LOC_Os11g38650 (Glycosyltransferase), Oryza sativa

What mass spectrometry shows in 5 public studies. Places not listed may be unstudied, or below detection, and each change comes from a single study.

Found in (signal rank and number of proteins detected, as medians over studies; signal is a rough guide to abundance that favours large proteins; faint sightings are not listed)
- anther; rank 470 of 1700 (1 study)
- leaf (Oryza sativa with Magnaporthe oryzae); rank 600 of 2300 (1 study)
- shoot (Oryza sativa with Rhizoctonia solani); rank 1100 of 4300 (1 study)
- shoot; rank 1300 of 4300 (1 study)
- leaf; rank 1400 of 4500 (2 studies, 1100 to 1600)
- seedling; rank 2300 of 4200 (1 study)